## Phenylacetylglutamic acid

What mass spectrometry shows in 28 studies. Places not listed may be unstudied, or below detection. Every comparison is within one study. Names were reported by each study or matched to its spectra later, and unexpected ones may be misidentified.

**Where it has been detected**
* blood plasma (Homo sapiens); 8 studies
* urine (Homo sapiens); 7 studies
* feces (Homo sapiens); 3 studies
* stool (Homo sapiens); 2 studies
* urine (Rattus norvegicus); 2 studies
* whole plant (Arabidopsis thaliana); 1 study
* leaf (Citrus sinensis); 1 study
* plant tissue (Erythrina variegata); 1 study
* cord blood serum (Homo sapiens); 1 study
* vaginal fluid (Homo sapiens); 1 study
* blood serum (Homo sapiens); 1 study
* blood serum (Homo sapiens with Plasmodium falciparum); 1 study
* liver (Homo sapiens); 1 study
* blood plasma (Mus musculus); 1 study
* cultured cells (Streptomyces coelicolor); 1 study
* several tissues (Zea mays); 1 study
* feces (microbial community with Gorilla gorilla); 1 study
* feces (microbial community with Hylobates lar); 1 study
* feces (microbial community with Mandrillus sphinx); 1 study
* feces (microbial community with Pan troglodytes); 1 study
* feces (microbial community with Homo sapiens); 1 study

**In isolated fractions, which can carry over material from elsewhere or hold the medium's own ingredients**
* seawater, dissolved organic matter (microbial community); 1 study